YLR363W-A – Uncharacterized protein YLR363W-A in Saccharomyces cerevisiae

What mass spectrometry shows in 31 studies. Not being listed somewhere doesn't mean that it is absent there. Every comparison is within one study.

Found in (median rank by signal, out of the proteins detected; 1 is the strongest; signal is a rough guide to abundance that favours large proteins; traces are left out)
cultured cells [rank 2000 of 3800 (25 studies, middle half 1600 to 2300)]

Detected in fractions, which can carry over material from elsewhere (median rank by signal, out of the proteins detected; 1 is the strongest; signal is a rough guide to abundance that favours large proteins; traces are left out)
cultured cells, 78,000 g pellet [rank 570 of 2800 (1 study)]

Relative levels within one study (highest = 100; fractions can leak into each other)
fractions of cultured cells: 78,000 g pellet 100, 24,000 g pellet 33, cytosol 28, 12,000 g pellet 21, down to 3,000 g pellet 13

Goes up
Saccharomyces cerevisiae cells | 30 min recovery vs YPE growth, wild type | 2-fold (n=3)
Saccharomyces cerevisiae cells | 2 h recovery vs YPE growth, wild type | 2.7-fold (n=3)

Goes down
Saccharomyces cerevisiae cells grown in synthetic complete glucose medium | ups1Δ vs wild type | 1.6-fold (n=4)
diploid SK1 budding yeast cells | 10 h vs 0 h in sporulation medium | 2.4-fold (n=3)
clarified lysate of Saccharomyces cerevisiae BY4742 cells from log-phase culture | desiccated and rehydrated soluble fraction vs total lysate | 2-fold (n=3)

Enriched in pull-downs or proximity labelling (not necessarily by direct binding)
streptavidin pull-downs from biotin-labelled Saccharomyces cerevisiae cells treated with rapamycin (200 ng/ml, 30 min) | TurboID-V5-Rts3 vs TurboID-V5-Envy | 2-fold (n=3)
anti-HA immunoprecipitates from isolated mitochondria of Saccharomyces cerevisiae | Aim11-HA pull-down vs empty vector | quantified only in Aim11-HA (n=2)

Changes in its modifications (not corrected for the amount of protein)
S51 phosphorylation (Q3E747): Saccharomyces cerevisiae cells grown in synthetic dextrose complete medium | rim15 deletion vs wild type, both treated with rapamycin for 1 h | 4.1-fold higher (n=3)
S51 phosphorylation (Q3E747): Saccharomyces cerevisiae cells grown in synthetic dextrose complete medium | rapamycin for 1 h vs untreated, in npr1 deletion cells | 2.6-fold lower (n=3)
S51 phosphorylation (Q3E747): Saccharomyces cerevisiae wild-type cells grown in synthetic dextrose complete medium | nitrogen starvation vs exponential growth, wild type | 2.8-fold lower (n=6)
S51 phosphorylation (Q3E747): Saccharomyces cerevisiae BY4741 cells | starvation vs exponential growth | 1.9-fold higher (n=2)